miaB (tRNA-2-methylthio-N(6)-dimethylallyladenosine synthase), Clostridioides difficile

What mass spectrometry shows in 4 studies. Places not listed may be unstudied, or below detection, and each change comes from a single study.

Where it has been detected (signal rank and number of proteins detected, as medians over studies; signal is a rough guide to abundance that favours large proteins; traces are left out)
  cultured cells (Clostridioides difficile with Agathobacter rectalis)	no. 480 of 1700 (1 study)
  cultured cells	no. 570 of 1600 (3 studies, 360 to 800)
  spores	no. 720 of 1100 (1 study)

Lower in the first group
  Clostridioides difficile 630 grown anaerobically in mGAM medium; co-culture with Agathobacter rectalis vs mono-culture: 1.6x (n=4)